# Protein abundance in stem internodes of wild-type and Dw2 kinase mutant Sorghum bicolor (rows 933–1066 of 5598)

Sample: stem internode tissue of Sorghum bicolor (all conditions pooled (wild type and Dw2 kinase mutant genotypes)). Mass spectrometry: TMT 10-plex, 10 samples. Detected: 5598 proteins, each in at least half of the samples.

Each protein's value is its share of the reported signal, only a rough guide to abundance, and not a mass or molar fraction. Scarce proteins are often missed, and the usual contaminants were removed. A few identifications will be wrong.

| id | protein | share (%) |
| --- | --- | --- |
| Sobic.001G417800.1 | Arabidopsis ARF-GAP domain 7 Rice GTPase-activating protein, putative, expressed | 0.027 |
| Sobic.001G441200.1 | Arabidopsis translocon at the outer envelope membrane of chloroplasts 34 Rice translocase of chloroplast 34, putative, expressed | 0.027 |
| Sobic.004G262700.1 | Arabidopsis DegP protease 7 Rice | 0.027 |
| Sobic.003G369500.1 | Arabidopsis NPL4-like protein 1 Rice NPL4, putative, expressed | 0.027 |
| Sobic.009G255600.1 | Arabidopsis damaged DNA binding protein 1A Rice cleavage and polyadenylation specificity factor, putative, expressed | 0.027 |
| Sobic.008G088824.1 | Arabidopsis Plant protein of unknown function (DUF827) Rice prefoldin, putative, expressed | 0.027 |
| Sobic.009G181800.1 | Arabidopsis cytochrome P450, family 98, subfamily A, polypeptide 3 Rice cytochrome P450, putative, expressed | 0.027 |
| Sobic.002G268800.1 | Arabidopsis P-loop containing nucleoside triphosphate hydrolases superfamily protein Rice arsenical pump-driving ATPase, putative, expressed | 0.027 |
| Sobic.006G106600.1 | Arabidopsis P-loop containing nucleoside triphosphate hydrolases superfamily protein Rice arsenical pump-driving ATPase, putative, expressed | 0.027 |
| Sobic.005G110499.1 | Arabidopsis Sec23/Sec24 protein transport family protein Rice protein transport protein, putative, expressed | 0.027 |
| Sobic.001G220300.1 | Arabidopsis Calcium-binding EF-hand family protein Rice serine/threonine-protein phosphatase 2A regulatory subunit B subunitbeta, putative, expressed | 0.027 |
| Sobic.002G408200.1 | Arabidopsis subunit of exocyst complex 8 Rice sec8 exocyst complex component specific domain containing protein, expressed | 0.027 |
| Sobic.001G118000.1 | Arabidopsis Phosphatidylinositol 3- and 4-kinase family protein Rice phosphatidylinositol 4-kinase PI4K, putative, expressed | 0.027 |
| Sobic.005G115500.1 | Arabidopsis thymidylate synthase 1 Rice bifunctional dihydrofolate reductase-thymidylate synthase, putative, expressed | 0.027 |
| Sobic.008G114700.1 | Arabidopsis Peroxidase superfamily protein Rice peroxidase precursor, putative, expressed | 0.027 |
| Sobic.007G014800.1 | Arabidopsis EMBRYO DEFECTIVE 140 Rice RNA recognition motif containing protein, putative, expressed | 0.027 |
| Sobic.006G262100.1 | Arabidopsis auxin response factor 6 Rice auxin response factor, putative, expressed | 0.027 |
| Sobic.002G215200.1 | Arabidopsis Lung seven transmembrane receptor family protein Rice lung seven transmembrane domain containing protein, putative, expressed | 0.027 |
| Sobic.010G012500.1 | Arabidopsis Protein of unknown function (DUF1138) Rice ATOZI1, putative, expressed | 0.027 |
| Sobic.001G350600.1 | Arabidopsis cytochrome C oxidase 6B Rice cytochrome c oxidase subunit, putative, expressed | 0.026 |
| Sobic.K032200.1 | Arabidopsis hydrogen ion transporting ATP synthases, rotational mechanism | 0.026 |
| Sobic.005G110535.1 | Arabidopsis minichromosome maintenance (MCM2/3/5) family protein Rice MCM2 - Putative minichromosome maintenance MCM complex subunit 2, expressed | 0.026 |
| Sobic.006G011200.1 | Arabidopsis pyruvate dehydrogenase E1 alpha Rice dehydrogenase E1 component domain containing protein, expressed | 0.026 |
| Sobic.008G103300.1 | Arabidopsis vacuolar protein sorting 26A Rice vacuolar protein sorting-associated protein 26, putative, expressed | 0.026 |
| Sobic.007G161000.1 | Arabidopsis Structural maintenance of chromosomes (SMC) family protein Rice RecF/RecN/SMC N terminal domain containing protein, expressed | 0.026 |
| Sobic.001G396000.1 | Arabidopsis Prolyl oligopeptidase family protein Rice OsPOP7 - Putative Prolyl Oligopeptidase homologue, expressed | 0.026 |
| Sobic.004G036800.2 | Arabidopsis O-Glycosyl hydrolases family 17 protein Rice glucan endo-1,3-beta-glucosidase precursor, putative, expressed | 0.026 |
| Sobic.001G035200.1 | Arabidopsis NAD(P)-binding Rossmann-fold superfamily protein Rice ThiF family domain containing protein, putative, expressed | 0.026 |
| Sobic.001G513600.1 | Arabidopsis sterol methyltransferase 2 Rice C-methyltransferase, putative, expressed | 0.026 |
| Sobic.010G051100.1 | Arabidopsis PDI-like 1-6 Rice OsPDIL1-5 protein disulfide isomerase PDIL1-5, expressed | 0.026 |
| Sobic.007G171500.1 | Arabidopsis Cytochrome C1 family Rice cytochrome c1-1, heme protein, mitochondrial precursor, putative, expressed | 0.026 |
| Sobic.003G169900.1 |  | 0.026 |
| Sobic.006G280000.1 | Arabidopsis transportin 1 Rice transportin-2, putative, expressed | 0.026 |
| Sobic.008G162000.1 | Arabidopsis mercaptopyruvate sulfurtransferase 1 Rice rhodanese-like domain containing protein, putative, expressed | 0.026 |
| Sobic.002G386600.1 | Arabidopsis DNAJ heat shock N-terminal domain-containing protein Rice heat shock protein DnaJ, putative, expressed | 0.026 |
| Sobic.003G214900.1 | Arabidopsis Leucine-rich repeat protein kinase family protein Rice inactive receptor kinase At2g26730 precursor, putative, expressed | 0.026 |
| Sobic.001G199100.4 | Arabidopsis methionine aminopeptidase 1A Rice peptidase, M24 family protein, putative, expressed | 0.026 |
| Sobic.004G134200.1 | Arabidopsis Guanylate-binding family protein Rice GTP binding protein, putative, expressed | 0.026 |
| Sobic.001G023200.1 | Arabidopsis electron transfer flavoprotein alpha Rice electron transfer flavoprotein subunit alpha, mitochondrial precursor, putative, expressed | 0.026 |
| Sobic.005G114800.2 | Arabidopsis Sec23/Sec24 protein transport family protein Rice protein transport protein, putative, expressed | 0.026 |
| Sobic.004G040900.1 | Arabidopsis Translation initiation factor IF2/IF5 Rice CPuORF14 - conserved peptide uORF-containing transcript, expressed | 0.026 |
| Sobic.003G338100.1 | Arabidopsis Nucleic acid-binding, OB-fold-like protein Rice methionyl-tRNA synthetase, putative, expressed | 0.026 |
| Sobic.004G087500.1 | Arabidopsis nucleotide transporter 1 Rice plastidic ATP/ADP-transporter, putative, expressed | 0.026 |
| Sobic.009G162600.1 | Arabidopsis FTSH protease 10 Rice OsFtsH8 FtsH protease, homologue of AtFtsH3/10, expressed | 0.026 |
| Sobic.004G203100.1 | Arabidopsis vacuolar protein sorting-associated protein 20.2 Rice SNF7 domain containing protein, putative, expressed | 0.026 |
| Sobic.002G380700.1 | Arabidopsis Rice expressed protein | 0.026 |
| Sobic.003G110200.1 | Arabidopsis Zinc-binding dehydrogenase family protein Rice NADP-dependent oxidoreductase, putative, expressed | 0.026 |
| Sobic.004G344500.1 | Arabidopsis tubulin folding cofactor A (KIESEL) Rice tubulin-specific chaperone A, putative, expressed | 0.026 |
| Sobic.001G131900.1 | Arabidopsis galacturonosyltransferase 1 Rice glycosyl transferase family 8, putative, expressed | 0.026 |
| Sobic.001G073700.1 | Arabidopsis Tubulin/FtsZ family protein Rice tubulin/FtsZ domain containing protein, putative, expressed | 0.026 |
| Sobic.001G142200.1 | Arabidopsis O-Glycosyl hydrolases family 17 protein Rice glucan endo-1,3-beta-glucosidase precursor, putative, expressed | 0.026 |
| Sobic.003G394200.1 | Arabidopsis Membrane trafficking VPS53 family protein Rice vacuolar protein sorting-associated protein 53, putative, expressed | 0.026 |
| Sobic.001G235700.1 | Arabidopsis Translin family protein Rice translin, putative, expressed | 0.026 |
| Sobic.007G173000.1 | Arabidopsis Endomembrane protein 70 protein family Rice transmembrane 9 superfamily member, putative, expressed | 0.026 |
| Sobic.003G300400.1 | Arabidopsis Protein of unknown function, DUF642 Rice expressed protein | 0.026 |
| Sobic.009G124000.1 | Arabidopsis Protein of unknown function (DUF3411) Rice expressed protein | 0.026 |
| Sobic.006G198300.1 | Arabidopsis Plant protein of unknown function (DUF827) Rice protein transport protein-related, putative, expressed | 0.026 |
| Sobic.002G151000.1 | Arabidopsis NAD(P)-binding Rossmann-fold superfamily protein Rice enoyl-acyl-carrier-protein reductase NADH, chloroplast precursor, expressed | 0.026 |
| Sobic.007G207200.1 | Arabidopsis tRNA synthetase beta subunit family protein Rice phenylalanyl-tRNA synthetase beta chain, putative, expressed | 0.026 |
| Sobic.006G157000.1 | Arabidopsis L-Aspartase-like family protein Rice adenylosuccinate lyase, putative, expressed | 0.026 |
| Sobic.001G286100.1 | Arabidopsis Inositol 1,3,4-trisphosphate 5/6-kinase family protein Rice Inositol 1, 3, 4-trisphosphate 5/6-kinase, putative, expressed | 0.026 |
| Sobic.003G198800.1 | Arabidopsis Myosin family protein with Dil domain Rice myosin, putative, expressed | 0.026 |
| Sobic.004G120150.1 | Arabidopsis ATP synthase subunit 1 Rice ATP synthase, putative, expressed | 0.026 |
| Sobic.006G202200.1 | Arabidopsis ENTH/VHS family protein Rice ENTH domain containing protein, expressed | 0.026 |
| Sobic.006G147600.1 | Arabidopsis threonine aldolase 1 Rice L-allo-threonine aldolase, putative, expressed | 0.025 |
| Sobic.001G383100.1 | Arabidopsis Metallo-hydrolase/oxidoreductase superfamily protein Rice metallo-beta-lactamase family protein, putative, expressed | 0.025 |
| Sobic.003G344600.1 | Arabidopsis BCL-2-associated athanogene 4 Rice BAG domain containing protein, expressed | 0.025 |
| Sobic.004G055700.2 | Arabidopsis Single hybrid motif superfamily protein Rice glycine cleavage system H protein, putative, expressed | 0.025 |
| Sobic.001G433200.1 | Arabidopsis beta-galactosidase 8 Rice beta-galactosidase precursor, putative, expressed | 0.025 |
| Sobic.004G306200.1 | Arabidopsis FK506-binding protein 12 Rice peptidyl-prolyl cis-trans isomerase, FKBP-type, putative, expressed | 0.025 |
| Sobic.010G053800.2 | Arabidopsis Adaptor protein complex AP-1, gamma subunit Rice AP-1 complex subunit gamma-1, putative, expressed | 0.025 |
| Sobic.007G198000.1 | Arabidopsis auxin-responsive family protein Rice AIR12, putative, expressed | 0.025 |
| Sobic.004G255700.1 | Arabidopsis Sucrase/ferredoxin-like family protein Rice sucrase-related, putative, expressed | 0.025 |
| Sobic.003G152000.1 | Arabidopsis Peroxidase superfamily protein Rice peroxidase precursor, putative, expressed | 0.025 |
| Sobic.002G378800.3 | Arabidopsis GRAM domain family protein Rice GRAM domain containing protein, expressed | 0.025 |
| Sobic.002G155100.1 | Arabidopsis aspartate kinase-homoserine dehydrogenase ii Rice bifunctional aspartokinase/homoserine dehydrogenase, chloroplast precursor, putative, expressed | 0.025 |
| Sobic.001G371400.1 |  | 0.025 |
| Sobic.006G030800.1 | Arabidopsis glucose-6-phosphate dehydrogenase 2 Rice glucose-6-phosphate 1-dehydrogenase, chloroplast precursor, putative, expressed | 0.025 |
| Sobic.004G268100.1 | Arabidopsis ornithine carbamoyltransferase Rice ornithine carbamoyltransferase, putative, expressed | 0.025 |
| Sobic.007G163400.1 | Arabidopsis transmembrane kinase-like 1 Rice protein Kinase-like protein TMKL1 precursor, putative, expressed | 0.025 |
| Sobic.001G380600.1 | Arabidopsis Insulinase (Peptidase family M16) family protein Rice insulin-degrading enzyme, putative, expressed | 0.025 |
| Sobic.002G378200.1 | Arabidopsis Clathrin adaptor complexes medium subunit family protein Rice adaptor complexes medium subunit family domain containing protein, expressed | 0.025 |
| Sobic.008G114300.2 | Arabidopsis acetyl-CoA carboxylase 1 Rice acetyl-CoA carboxylase, putative, expressed | 0.025 |
| Sobic.001G066700.1 | Arabidopsis Glycolipid transfer protein (GLTP) family protein Rice GLTP domain containing protein, putative, expressed | 0.025 |
| Sobic.006G203900.2 | Arabidopsis vacuolar ATP synthase subunit G2 Rice vacuolar ATPase G subunit, putative, expressed | 0.025 |
| Sobic.006G232800.1 | Arabidopsis Rice expressed protein | 0.025 |
| Sobic.003G327800.1 | Arabidopsis cytochrome P450, family 98, subfamily A, polypeptide 3 Rice cytochrome P450, putative, expressed | 0.025 |
| Sobic.010G211800.1 | Arabidopsis hercules receptor kinase 1 Rice TKL_IRAK_CrRLK1L-1.14 - The CrRLK1L-1 subfamily has homology to the CrRLK1L homolog, expressed | 0.025 |
| Sobic.001G539016.1 | Arabidopsis Myosin heavy chain-related protein Rice expressed protein | 0.025 |
| Sobic.004G133400.2 | Arabidopsis Nucleic acid-binding, OB-fold-like protein Rice eukaryotic translation initiation factor 1A, putative, expressed | 0.025 |
| Sobic.001G371900.2 | Arabidopsis copper/zinc superoxide dismutase 1 Rice copper/zinc superoxide dismutase, putative, expressed | 0.025 |
| Sobic.004G359100.2 | Arabidopsis Rice expressed protein | 0.025 |
| Sobic.001G074700.1 | Arabidopsis cytochrome c oxidase-related Rice cytochrome c oxidase-related, putative, expressed | 0.025 |
| Sobic.005G105500.1 | Arabidopsis Rice expressed protein | 0.025 |
| Sobic.006G165000.1 | Arabidopsis RNA-binding (RRM/RBD/RNP motifs) family protein Rice RNA recognition motif containing protein, expressed | 0.025 |
| Sobic.004G030200.2 | Arabidopsis Rice expressed protein | 0.025 |
| Sobic.006G074200.1 |  | 0.025 |
| Sobic.002G004500.1 | Arabidopsis P-loop containing nucleoside triphosphate hydrolases superfamily protein Rice expressed protein | 0.025 |
| Sobic.001G514100.1 | Arabidopsis glutathione S-transferase F11 Rice glutathione S-transferase, putative, expressed | 0.025 |
| Sobic.008G133600.2 | Arabidopsis diaminopimelate epimerase family protein Rice diaminopimelate epimerase, chloroplast precursor, putative, expressed | 0.025 |
| Sobic.004G146500.1 | Arabidopsis CTC-interacting domain 4 Rice ataxin-2 related protein, putative, expressed | 0.025 |
| Sobic.005G140500.1 | Arabidopsis aminopeptidase P1 Rice peptidase, M24 family protein, putative, expressed | 0.025 |
| Sobic.010G193800.1 | Arabidopsis KH domain-containing protein / zinc finger (CCCH type) family protein Rice zinc finger C-x8-C-x5-C-x3-H type family protein, expressed | 0.025 |
| Sobic.002G138700.1 | Arabidopsis Calcium-dependent lipid-binding (CaLB domain) family protein Rice C2 domain containing protein, putative, expressed | 0.025 |
| Sobic.001G437500.1 | Arabidopsis Plant protein of unknown function (DUF869) Rice plant protein of unknown function DUF869 domain containing protein, expressed | 0.025 |
| Sobic.002G118700.2 | Arabidopsis cellulose synthase 6 Rice CESA3 - cellulose synthase, expressed | 0.025 |
| Sobic.001G384000.1 | Arabidopsis Rice expressed protein | 0.025 |
| Sobic.007G171950.1 | Arabidopsis protein-l-isoaspartate methyltransferase 1 Rice oxidoreductase, aldo/keto reductase family protein, putative, expressed | 0.025 |
| Sobic.010G235000.1 | Arabidopsis NAD(P)H dehydrogenase B1 Rice external NADH-ubiquinone oxidoreductase 1, mitochondrial precursor, putative, expressed | 0.025 |
| Sobic.006G043700.1 | Arabidopsis NAD(P)-binding Rossmann-fold superfamily protein Rice 3-oxoacyl-reductase, chloroplast precursor, putative, expressed | 0.025 |
| Sobic.003G161800.1 | Arabidopsis ARM repeat superfamily protein Rice exportin 1, putative, expressed | 0.025 |
| Sobic.001G006400.2 | Arabidopsis Rice DANA2, putative, expressed | 0.025 |
| Sobic.008G116600.1 | Arabidopsis Cofactor-independent phosphoglycerate mutase Rice 2,3-bisphosphoglycerate-independent phosphoglycerate mutase, putative, expressed | 0.024 |
| Sobic.007G098500.2 | Arabidopsis auxin transport protein (BIG) Rice BIG, putative, expressed | 0.024 |
| Sobic.001G461000.1 | Arabidopsis nodulin-related protein 1 Rice keratin, type I cytoskeletal 9, putative, expressed | 0.024 |
| Sobic.009G120500.1 | Arabidopsis Golgi transport complex protein-related Rice golgi transport complex protein-related, putative, expressed | 0.024 |
| Sobic.002G034500.1 | Arabidopsis Early-responsive to dehydration stress protein (ERD4) Rice ERD4 protein, putative, expressed | 0.024 |
| Sobic.003G393100.1 | Arabidopsis structural maintenance of chromosomes 2 Rice chromosome segregation protein, putative, expressed | 0.024 |
| Sobic.003G241500.3 | Arabidopsis cytosolic NADP+-dependent isocitrate dehydrogenase Rice dehydrogenase, putative, expressed | 0.024 |
| Sobic.008G088200.1 | Arabidopsis chloroplast heat shock protein 70-2 Rice DnaK family protein, putative, expressed | 0.024 |
| Sobic.008G006200.2 | Arabidopsis Tautomerase/MIF superfamily protein Rice macrophage migration inhibitory factor, putative, expressed | 0.024 |
| Sobic.004G315700.1 | Arabidopsis P-loop containing nucleoside triphosphate hydrolases superfamily protein Rice kinesin motor domain containing protein, putative, expressed | 0.024 |
| Sobic.004G327800.1 | Arabidopsis membrane-associated progesterone binding protein 2 Rice cytochrome b5-like Heme/Steroid binding domain containing protein, expressed | 0.024 |
| Sobic.002G145000.1 | Arabidopsis DNA-directed RNA polymerase family protein Rice DNA-directed RNA polymerase subunit, putative, expressed | 0.024 |
| Sobic.001G064500.1 | Arabidopsis DNAJ homologue 2 Rice chaperone protein dnaJ, putative, expressed | 0.024 |
| Sobic.008G118500.1 | Arabidopsis Nucleotidylyl transferase superfamily protein Rice tRNA synthetase, putative, expressed | 0.024 |
| Sobic.002G301500.1 | Arabidopsis Amidase family protein Rice amidase, putative, expressed | 0.024 |
| Sobic.009G149500.2 | Arabidopsis Protein of unknown function (DUF1682) Rice coiled-coil domain-containing protein 47 precursor, putative, expressed | 0.024 |
| Sobic.003G038500.1 | Arabidopsis high mobility group Rice SSRP1-like FACT complex subunit, putative, expressed | 0.024 |
| Sobic.009G194900.1 | Arabidopsis plasmodesmata callose-binding protein 3 Rice glucan endo-1,3-beta-glucosidase-like protein 3 precursor, putative, expressed | 0.024 |
| Sobic.010G223200.1 | Arabidopsis FtsH extracellular protease family Rice OsFtsH2 FtsH protease, homologue of AtFtsH2/8, expressed | 0.024 |
| Sobic.009G257200.1 | Arabidopsis casein kinase 1-like protein 2 Rice CK1_CaseinKinase_1.8 - CK1 includes the casein kinase 1 kinases, expressed | 0.024 |
| Sobic.003G078800.1 | Arabidopsis Octicosapeptide/Phox/Bem1p family protein Rice PB1 domain containing protein, expressed | 0.024 |
| Sobic.003G190500.1 | Arabidopsis peptidase M20/M25/M40 family protein Rice hydrolase, putative, expressed | 0.024 |